PP_1112 MFS transporter in Pseudomonas putida

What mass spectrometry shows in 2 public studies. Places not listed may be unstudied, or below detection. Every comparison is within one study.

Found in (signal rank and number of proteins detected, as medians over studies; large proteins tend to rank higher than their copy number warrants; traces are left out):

cultured cells	no. 1900 of 3200 (2 studies, 1700 to 2100)

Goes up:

Pseudomonas putida KT2440 cells | 50 uM PQQ vs DMSO, start-phase culture | 1.5× (n=4)

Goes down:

rhamnolipid-producing Pseudomonas putida JAG1 (KT2440 derivative) cells grown in M9 mineral medium | acetate vs glucose as sole carbon source | 1.6× (n=5)